Title: Gallus gallus EHBP1 – Uncharacterized protein

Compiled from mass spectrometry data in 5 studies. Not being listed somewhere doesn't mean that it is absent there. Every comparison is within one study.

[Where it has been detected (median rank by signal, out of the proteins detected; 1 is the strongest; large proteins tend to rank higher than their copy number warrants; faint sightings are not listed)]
- brain | no. 2100 of 6300 (1 study)
- bursa of Fabricius (Gallus gallus with Reticuloendotheliosis virus) | no. 2200 of 5600 (1 study)
- chondrogenic micromass culture | no. 3300 of 5900 (1 study)
- midbrain | no. 3900 of 5800 (1 study)

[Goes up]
- chondrogenic micromass cultures from chicken embryonic limb bud chondroprogenitor cells | day 15 vs day 1 of chondrogenic culture | 1.8x (n=3)
- chondrogenic micromass cultures from chicken embryonic limb bud chondroprogenitor cells | day 6 vs day 1 of chondrogenic culture | 3.4x (n=3)

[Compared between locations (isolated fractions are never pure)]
- Gallus gallus embryo cells | migrasomes (collagen) vs cell body | 1.4x higher (n=3)